## CELE_F35E12.6, CUB-like domain-containing protein in Caenorhabditis elegans

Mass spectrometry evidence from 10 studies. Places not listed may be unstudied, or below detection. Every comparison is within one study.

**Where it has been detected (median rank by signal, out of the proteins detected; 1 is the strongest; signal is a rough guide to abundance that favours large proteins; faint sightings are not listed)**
- young adult: rank 2400 of 5400 (1 study)
- whole body: rank 2800 of 5100 (4 studies, 1900 to 3200)
- whole animal: rank 2800 of 4700 (2 studies, 2300 to 3300)

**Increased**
- single whole adult Caenorhabditis elegans worms; adult day 10 vs adult day 1: quantified only in Day 10 (n=10)
- single whole adult Caenorhabditis elegans worms; adult day 5 vs adult day 1: quantified only in Day 5 (n=11)
- whole L1 larvae of Caenorhabditis elegans (wild type N2); UV-B (60 mJ/cm2, 6 h) vs mock treatment: 4.4× (n=5)
- whole L1 larvae of Caenorhabditis elegans lin-52(n771) mutants; UV-B (60 mJ/cm2, 6 h) vs mock treatment: 3.9× (n=5)
- whole adult C. elegans worms; day 15 vs day 1 of adulthood, wild type: 2× (n=4)
- whole adult Caenorhabditis elegans worms fed E. coli HT115; adult day 12 vs adult day 2, both control RNAi: 3.7× (n=5)

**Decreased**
- single whole aged Caenorhabditis elegans worms; mobility class C vs mobility class A: 1.7× (n=10)
- whole Caenorhabditis elegans worms; ufd-3 mutant vs wild type: 1.9× (n=3)
- whole adult Caenorhabditis elegans worms fed E. coli HT115; ncl-1 RNAi vs control RNAi at adult day 2: 1.6× (n=5)